delta-Hydroxylysine

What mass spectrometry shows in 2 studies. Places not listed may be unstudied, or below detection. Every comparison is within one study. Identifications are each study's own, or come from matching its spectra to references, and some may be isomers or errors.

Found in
• intestinal lumen (Homo sapiens) [1 study]
• stool (Homo sapiens) [1 study]
• cecal contents (Mus musculus) [1 study]
• cecal contents (Mus musculus with Eggerthella lenta) [1 study]
• large intestine contents (Mus musculus) [1 study]
• large intestine contents (Mus musculus with Eggerthella lenta) [1 study]
• small intestine contents (Mus musculus) [1 study]
• small intestine contents (Mus musculus with Eggerthella lenta) [1 study]